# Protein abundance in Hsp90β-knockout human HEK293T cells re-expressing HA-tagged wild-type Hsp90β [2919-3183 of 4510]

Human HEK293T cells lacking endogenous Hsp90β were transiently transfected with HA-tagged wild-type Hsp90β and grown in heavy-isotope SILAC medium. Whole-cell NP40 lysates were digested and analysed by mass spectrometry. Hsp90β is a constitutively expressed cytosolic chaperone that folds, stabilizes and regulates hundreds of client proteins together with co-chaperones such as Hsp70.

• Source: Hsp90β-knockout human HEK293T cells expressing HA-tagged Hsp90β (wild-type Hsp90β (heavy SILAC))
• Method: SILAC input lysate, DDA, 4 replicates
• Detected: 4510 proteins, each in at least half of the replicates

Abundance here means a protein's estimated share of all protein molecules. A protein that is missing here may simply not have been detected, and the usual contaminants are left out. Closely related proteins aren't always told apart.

| Symbol | Description | Amount (ppm) |
| --- | --- | --- |
| MRPS10 | Small ribosomal subunit protein uS10m | 9.9 |
| MRPL20 | Large ribosomal subunit protein bL20m | 9.9 |
| MPP2 | MAGUK p55 subfamily member 2 | 9.9 |
| SIRT1 | NAD-dependent protein deacetylase sirtuin-1 | 9.9 |
| FBXO22 | F-box only protein 22 | 9.9 |
| ROCK2 | Rho-associated protein kinase 2 | 9.9 |
| EXOC3 | Exocyst complex component 3 | 9.8 |
| MZT2A/MZT2B | Mitotic-spindle organizing protein 2A | 9.8 |
| PDCD2 | Programmed cell death protein 2 | 9.8 |
| ABHD17B | Alpha/beta hydrolase domain-containing protein 17B | 9.8 |
| NUB1 | NEDD8 ultimate buster 1 | 9.8 |
| CBL | E3 ubiquitin-protein ligase CBL | 9.8 |
| MYO1B | Unconventional myosin-Ib | 9.8 |
| AAAS | Aladin | 9.8 |
| BCLAF1 | Bcl-2-associated transcription factor 1 | 9.8 |
| MBLAC2 | Acyl-coenzyme A thioesterase MBLAC2 | 9.8 |
| WIPI2 | WD repeat domain phosphoinositide-interacting protein 2 | 9.8 |
| NT5C3B | 7-methylguanosine phosphate-specific 5'-nucleotidase | 9.7 |
| EPN1 | Epsin-1 | 9.7 |
| SCARB1 | Scavenger receptor class B member 1 | 9.7 |
| PLBD2 | Putative phospholipase B-like 2 | 9.7 |
| GOLGA2 | Golgin subfamily A member 2 | 9.7 |
| HNRNPLL | Heterogeneous nuclear ribonucleoprotein L-like | 9.7 |
| GTF2B | Transcription initiation factor IIB | 9.6 |
| LRRC57 | Leucine-rich repeat-containing protein 57 | 9.6 |
| REEP6 | Receptor expression-enhancing protein 6 | 9.6 |
| ISCA2 | Iron-sulfur cluster assembly 2 homolog, mitochondrial | 9.6 |
| SERINC1 | Serine incorporator 1 | 9.6 |
| KTI12 | Protein KTI12 homolog | 9.6 |
| NAA25 | N-alpha-acetyltransferase 25, NatB auxiliary subunit | 9.5 |
| PPCS | Phosphopantothenate--cysteine ligase | 9.5 |
| CERT1 | Ceramide transfer protein | 9.5 |
| DPAGT1 | UDP-N-acetylglucosamine--dolichyl-phosphate N-acetylglucosaminephosphotransferase | 9.5 |
| DDAH2 | Putative hydrolase DDAH2 | 9.5 |
| PARD6B | Partitioning defective 6 homolog beta | 9.5 |
| TLE3 | Transducin-like enhancer protein 3 | 9.5 |
| TMEM126A | Transmembrane protein 126A | 9.5 |
| SLC35F6 | Solute carrier family 35 member F6 | 9.5 |
| MOV10 | Helicase MOV-10 | 9.5 |
| MARK2 | Serine/threonine-protein kinase MARK2 | 9.5 |
| DKC1 | H/ACA ribonucleoprotein complex subunit DKC1 | 9.5 |
| SEC24B | Protein transport protein Sec24B | 9.4 |
| CWF19L1 | CWF19-like protein 1 | 9.4 |
| TXNDC15 | Thioredoxin domain-containing protein 15 | 9.4 |
| ABCF3 | ATP-binding cassette sub-family F member 3 | 9.4 |
| RAD21 | Double-strand-break repair protein rad21 homolog | 9.4 |
| TSEN34 | tRNA-splicing endonuclease subunit Sen34 | 9.4 |
| PPFIA1 | Liprin-alpha-1 | 9.3 |
| FUCA2 | Plasma alpha-L-fucosidase | 9.3 |
| MICU1 | Calcium uptake protein 1, mitochondrial | 9.3 |
| ICMT | Protein-S-isoprenylcysteine O-methyltransferase | 9.3 |
| EGLN1 | Egl nine homolog 1 | 9.3 |
| STEAP3 | Metalloreductase STEAP3 | 9.3 |
| ARMCX3 | Armadillo repeat-containing X-linked protein 3 | 9.3 |
| RPIA | Ribose-5-phosphate isomerase | 9.3 |
| SEL1L | Protein sel-1 homolog 1 | 9.2 |
| MAPKAPK5 | MAP kinase-activated protein kinase 5 | 9.2 |
| RAP2B/RAP2A | Ras-related protein Rap-2b | 9.2 |
| SLC29A1 | Equilibrative nucleoside transporter 1 | 9.2 |
| RABL6 | Rab-like protein 6 | 9.2 |
| GAK | Cyclin-G-associated kinase | 9.2 |
| CSNK1E/CSNK1D | Casein kinase I isoform epsilon | 9.1 |
| PDPK1/PDPK2P | 3-phosphoinositide-dependent protein kinase 1 | 9.1 |
| FBXO44 | F-box only protein 44 | 9.1 |
| ACSL1 | Long-chain-fatty-acid--CoA ligase 1 | 9.1 |
| BICD2 | Protein bicaudal D homolog 2 | 9.1 |
| CASK | Peripheral plasma membrane protein CASK | 9.1 |
| MTARC1 | Mitochondrial amidoxime-reducing component 1 | 9 |
| GEMIN8 | Gem-associated protein 8 | 9 |
| MMACHC | Cyanocobalamin reductase / alkylcobalamin dealkylase | 9 |
| CDC20 | Cell division cycle protein 20 homolog | 9 |
| PAWR | PRKC apoptosis WT1 regulator protein | 9 |
| TPRG1L | Tumor protein p63-regulated gene 1-like protein | 9 |
| DDX19B | ATP-dependent RNA helicase DDX19B | 9 |
| PDLIM7 | PDZ and LIM domain protein 7 | 8.9 |
| MCU | Calcium uniporter protein, mitochondrial | 8.9 |
| POLD1 | DNA polymerase delta catalytic subunit | 8.9 |
| ELP3 | Elongator complex protein 3 | 8.9 |
| YRDC | Threonylcarbamoyl-AMP synthase | 8.9 |
| VPS35L | VPS35 endosomal protein-sorting factor-like | 8.9 |
| SIRT5 | NAD-dependent protein deacylase sirtuin-5, mitochondrial | 8.9 |
| ARL14EP | ARL14 effector protein | 8.9 |
| ACSF2 | Medium-chain acyl-CoA ligase ACSF2, mitochondrial | 8.9 |
| COX19 | Cytochrome c oxidase assembly protein COX19 | 8.8 |
| GALNT7 | N-acetylgalactosaminyltransferase 7 | 8.8 |
| CRTC1 | CREB-regulated transcription coactivator 1 | 8.8 |
| TRAPPC5 | Trafficking protein particle complex subunit 5 | 8.8 |
| MTCH1 | Mitochondrial carrier homolog 1 | 8.8 |
| TTK | Dual specificity protein kinase TTK | 8.8 |
| F11R | Junctional adhesion molecule A | 8.7 |
| TYSND1 | Peroxisomal leader peptide-processing protease | 8.7 |
| SAFB | Scaffold attachment factor B1 | 8.7 |
| CRELD2 | Protein disulfide isomerase CRELD2 | 8.7 |
| HPCAL1/HPCA | Hippocalcin-like protein 1 | 8.7 |
| PPP1R14C | Protein phosphatase 1 regulatory subunit 14C | 8.7 |
| EIF4G3 | Eukaryotic translation initiation factor 4 gamma 3 | 8.7 |
| COMTD1 | Catechol O-methyltransferase domain-containing protein 1 | 8.7 |
| BAG4 | BAG family molecular chaperone regulator 4 | 8.7 |
| APOOL | MICOS complex subunit MIC27 | 8.7 |
| KIF1A | Kinesin-like protein KIF1A | 8.7 |
| VPS16 | Vacuolar protein sorting-associated protein 16 homolog | 8.7 |
| VPS26C | Vacuolar protein sorting-associated protein 26C | 8.6 |
| EARS2 | Nondiscriminating glutamyl-tRNA synthetase EARS2, mitochondrial | 8.6 |
| BUB1 | Mitotic checkpoint serine/threonine-protein kinase BUB1 | 8.6 |
| GTF3C2 | General transcription factor 3C polypeptide 2 | 8.6 |
| MAPK9 | Mitogen-activated protein kinase 9 | 8.6 |
| CALCOCO2 | Calcium-binding and coiled-coil domain-containing protein 2 | 8.6 |
| PURB | Transcriptional regulator protein Pur-beta | 8.6 |
| ZC3HC1 | Zinc finger C3HC-type protein 1 | 8.6 |
| NUP153 | Nuclear pore complex protein Nup153 | 8.6 |
| AAK1 | AP2-associated protein kinase 1 | 8.5 |
| NIBAN1 | Protein Niban 1 | 8.5 |
| EXOSC10 | Exosome complex component 10 | 8.5 |
| ANKS1A | Ankyrin repeat and SAM domain-containing protein 1A | 8.5 |
| SCAMP2 | Secretory carrier-associated membrane protein 2 | 8.5 |
| APP | Amyloid-beta precursor protein | 8.5 |
| PRCP | Lysosomal Pro-X carboxypeptidase | 8.5 |
| C1orf52 | UPF0690 protein C1orf52 | 8.4 |
| PRKAR2B | cAMP-dependent protein kinase type II-beta regulatory subunit | 8.4 |
| MICU2 | Calcium uptake protein 2, mitochondrial | 8.4 |
| UQCC1 | Ubiquinol-cytochrome c reductase complex assembly factor 1 | 8.4 |
| LRSAM1 | E3 ubiquitin-protein ligase LRSAM1 | 8.4 |
| NCAPH2 | Condensin-2 complex subunit H2 | 8.4 |
| GNA13 | Guanine nucleotide-binding protein subunit alpha-13 | 8.4 |
| UBR4 | E3 ubiquitin-protein ligase UBR4 | 8.4 |
| CTPS2 | CTP synthase 2 | 8.4 |
| STEEP1 | STING ER exit protein | 8.4 |
| SDHAF3 | Succinate dehydrogenase assembly factor 3, mitochondrial | 8.3 |
| NUMB | Protein numb homolog | 8.3 |
| MAP2K6 | Dual specificity mitogen-activated protein kinase kinase 6 | 8.3 |
| DNAJC11 | DnaJ homolog subfamily C member 11 | 8.3 |
| DPCD | Protein DPCD | 8.3 |
| RNF13 | E3 ubiquitin-protein ligase RNF13 | 8.3 |
| HSD17B8 | (3R)-3-hydroxyacyl-CoA dehydrogenase | 8.3 |
| DNAJB2 | DnaJ homolog subfamily B member 2 | 8.2 |
| CNOT1 | CCR4-NOT transcription complex subunit 1 | 8.2 |
| TSPYL1 | Testis-specific Y-encoded-like protein 1 | 8.2 |
| AS3MT | Arsenite methyltransferase | 8.2 |
| MAP2K3 | Dual specificity mitogen-activated protein kinase kinase 3 | 8.2 |
| LMCD1 | LIM and cysteine-rich domains protein 1 | 8.2 |
| AARSD1 | Alanyl-tRNA editing protein Aarsd1 | 8.2 |
| TRMT5 | tRNA (guanine(37)-N(1))-methyltransferase | 8.2 |
| DCAKD | Dephospho-CoA kinase domain-containing protein | 8.2 |
| HSPBP1 | Hsp70-binding protein 1 | 8.2 |
| IRAK1 | Interleukin-1 receptor-associated kinase 1 | 8.2 |
| GPN1 | GPN-loop GTPase 1 | 8.2 |
| ANKRD54 | Ankyrin repeat domain-containing protein 54 | 8.1 |
| CRYGD | Gamma-crystallin D | 8.1 |
| COQ6 | Ubiquinone biosynthesis monooxygenase COQ6, mitochondrial | 8.1 |
| FRMD8 | FERM domain-containing protein 8 | 8.1 |
| KIF3B | Kinesin-like protein KIF3B | 8.1 |
| CLASP2 | CLIP-associating protein 2 | 8.1 |
| ESPNL | Espin-like protein | 8.1 |
| RAB8B | Ras-related protein Rab-8B | 8.1 |
| UBTD2/UBTD1 | Ubiquitin domain-containing protein 2 | 8.1 |
| ARMC10 | Armadillo repeat-containing protein 10 | 8 |
| RPP40 | Ribonuclease P protein subunit p40 | 8 |
| TPPP3 | Tubulin polymerization-promoting protein family member 3 | 8 |
| CENPH | Centromere protein H | 8 |
| NHERF2 | Na(+)/H(+) exchange regulatory cofactor NHE-RF2 | 8 |
| TOR2A | Torsin-2A | 8 |
| PPP2R5E | Serine/threonine-protein phosphatase 2A 56 kDa regulatory subunit epsilon isoform | 8 |
| MAN2B1 | Lysosomal alpha-mannosidase | 8 |
| TMEM161A | Transmembrane protein 161A | 8 |
| NKIRAS2 | NF-kappa-B inhibitor-interacting Ras-like protein 2 | 7.9 |
| GPT2 | Alanine aminotransferase 2 | 7.9 |
| DDX46 | Probable ATP-dependent RNA helicase DDX46 | 7.9 |
| ZCCHC8 | Zinc finger CCHC domain-containing protein 8 | 7.9 |
| LIN28B | Protein lin-28 homolog B | 7.9 |
| MIPEP | Mitochondrial intermediate peptidase | 7.9 |
| GNG4 | Guanine nucleotide-binding protein G(I)/G(S)/G(O) subunit gamma-4 | 7.9 |
| IK | Protein Red | 7.9 |
| POLR3D | DNA-directed RNA polymerase III subunit RPC4 | 7.9 |
| PJA2 | E3 ubiquitin-protein ligase Praja-2 | 7.9 |
| CAND2 | Cullin-associated NEDD8-dissociated protein 2 | 7.8 |
| STRBP | Spermatid perinuclear RNA-binding protein | 7.8 |
| RPAP2 | Putative RNA polymerase II subunit B1 CTD phosphatase RPAP2 | 7.8 |
| GOPC | Golgi-associated PDZ and coiled-coil motif-containing protein | 7.8 |
| SEH1L | Nucleoporin SEH1 | 7.8 |
| EXOC2 | Exocyst complex component 2 | 7.8 |
| ERAL1 | GTPase Era, mitochondrial | 7.8 |
| BORCS6 | BLOC-1-related complex subunit 6 | 7.7 |
| ENDOD1 | Endonuclease domain-containing 1 protein | 7.7 |
| CASP8 | Caspase-8 | 7.7 |
| ATG7 | Ubiquitin-like modifier-activating enzyme ATG7 | 7.7 |
| THUMPD3 | tRNA (guanine(6)-N(2))-methyltransferase THUMP3 | 7.7 |
| THOC7 | THO complex subunit 7 | 7.7 |
| SLC27A4 | Long-chain fatty acid transport protein 4 | 7.7 |
| MRPL35 | Large ribosomal subunit protein bL35m | 7.7 |
| RAB31 | Ras-related protein Rab-31 | 7.7 |
| BRI3BP | BRI3-binding protein | 7.7 |
| SMARCC1 | SWI/SNF complex subunit SMARCC1 | 7.6 |
| INIP | SOSS complex subunit C | 7.6 |
| ERGIC2 | Endoplasmic reticulum-Golgi intermediate compartment protein 2 | 7.6 |
| RAB3IP | Rab-3A-interacting protein | 7.6 |
| ACACA | Acetyl-CoA carboxylase 1 | 7.6 |
| TTI1 | TELO2-interacting protein 1 homolog | 7.6 |
| ARL15 | ADP-ribosylation factor-like protein 15 | 7.6 |
| MAZ | Myc-associated zinc finger protein | 7.6 |
| ACAD11 | Acyl-CoA dehydrogenase family member 11 | 7.6 |
| PES1 | Pescadillo homolog | 7.6 |
| PXN | Paxillin | 7.6 |
| MECR | Enoyl-[acyl-carrier-protein] reductase, mitochondrial | 7.6 |
| ZFYVE16 | Zinc finger FYVE domain-containing protein 16 | 7.6 |
| M0QYT0 | RRM domain-containing protein | 7.6 |
| ZWILCH | Protein zwilch homolog | 7.6 |
| PELP1 | Proline-, glutamic acid- and leucine-rich protein 1 | 7.6 |
| SAP30BP | SAP30-binding protein | 7.5 |
| KCMF1 | E3 ubiquitin-protein ligase KCMF1 | 7.5 |
| CNRIP1 | CB1 cannabinoid receptor-interacting protein 1 | 7.5 |
| MSRB2 | Methionine-R-sulfoxide reductase B2, mitochondrial | 7.5 |
| STX6 | Syntaxin-6 | 7.5 |
| TMUB2 | Transmembrane and ubiquitin-like domain-containing protein 2 | 7.5 |
| RRP1B | Ribosomal RNA processing protein 1 homolog B | 7.5 |
| TRMT1 | tRNA (guanine(26)-N(2))-dimethyltransferase | 7.5 |
| PDPR | Pyruvate dehydrogenase phosphatase regulatory subunit, mitochondrial | 7.5 |
| ETFDH | Electron transfer flavoprotein-ubiquinone oxidoreductase, mitochondrial | 7.5 |
| HRAS | GTPase HRas | 7.5 |
| PRNP | Major prion protein | 7.5 |
| MYL6B | Myosin light chain 6B | 7.4 |
| EFHD1 | EF-hand domain-containing protein D1 | 7.4 |
| SNX15 | Sorting nexin-15 | 7.4 |
| PIGK | GPI-anchor transamidase | 7.4 |
| SDE2 | Splicing regulator SDE2 | 7.3 |
| PEX5 | Peroxisomal targeting signal 1 receptor | 7.3 |
| PLEKHA5 | Pleckstrin homology domain-containing family A member 5 | 7.3 |
| SCYL2 | SCY1-like protein 2 | 7.3 |
| PSMG1 | Proteasome assembly chaperone 1 | 7.3 |
| HSPA2 | Heat shock-related 70 kDa protein 2 | 7.3 |
| CRCP | DNA-directed RNA polymerase III subunit RPC9 | 7.3 |
| LMF2 | Lipase maturation factor 2 | 7.3 |
| SEPTIN10 | Septin-10 | 7.3 |
| OSBPL1A | Oxysterol-binding protein-related protein 1 | 7.3 |
| SLC39A6 | Zinc transporter ZIP6 | 7.3 |
| DNAJB4 | DnaJ homolog subfamily B member 4 | 7.3 |
| BTAF1 | TATA-binding protein-associated factor 172 | 7.2 |
| IRF2BP1 | Interferon regulatory factor 2-binding protein 1 | 7.2 |
| PRUNE1 | Exopolyphosphatase PRUNE1 | 7.2 |
| PAF1 | RNA polymerase II-associated factor 1 homolog | 7.2 |
| ZNF622 | Cytoplasmic 60S subunit biogenesis factor ZNF622 | 7.2 |
| FNDC3A | Fibronectin type-III domain-containing protein 3A | 7.2 |
| MCAT | Malonyl-CoA-acyl carrier protein transacylase, mitochondrial | 7.2 |
| TRUB1 | Pseudouridylate synthase TRUB1 | 7.2 |
| POLE2 | DNA polymerase epsilon subunit 2 | 7.2 |
| ANKRD17 | Ankyrin repeat domain-containing protein 17 | 7.2 |
| GDAP1 | Ganglioside-induced differentiation-associated protein 1 | 7.1 |
| MED4 | Mediator of RNA polymerase II transcription subunit 4 | 7.1 |
| POLA1 | DNA polymerase alpha catalytic subunit | 7.1 |
| THYN1 | Thymocyte nuclear protein 1 | 7.1 |
| USP19 | Ubiquitin carboxyl-terminal hydrolase | 7.1 |
| PPP1R10 | Serine/threonine-protein phosphatase 1 regulatory subunit 10 | 7.1 |
| OTUD5 | OTU domain-containing protein 5 | 7.1 |
| TEX10 | Testis-expressed protein 10 | 7.1 |
| SMARCAD1 | SWI/SNF-related matrix-associated actin-dependent regulator of chromatin subfamily A containing DEAD/H box 1 | 7 |
| GNL2 | Nucleolar GTP-binding protein 2 | 7 |
| FXR2 | RNA-binding protein FXR2 | 7 |
| DCP1B | mRNA-decapping enzyme 1B | 7 |
| SLC12A2 | Solute carrier family 12 member 2 | 7 |
| GATAD2B | Transcriptional repressor p66-beta | 7 |
| LGMN | Legumain | 7 |
| RRAGA/RRAGB | Ras-related GTP-binding protein A | 7 |
| SDR39U1 | Epimerase family protein SDR39U1 | 6.9 |
| SLC6A15 | Sodium-dependent neutral amino acid transporter B(0)AT2 | 6.9 |
| ACAP2 | Arf-GAP with coiled-coil, ANK repeat and PH domain-containing protein 2 | 6.9 |
| GNL3 | Guanine nucleotide-binding protein-like 3 | 6.9 |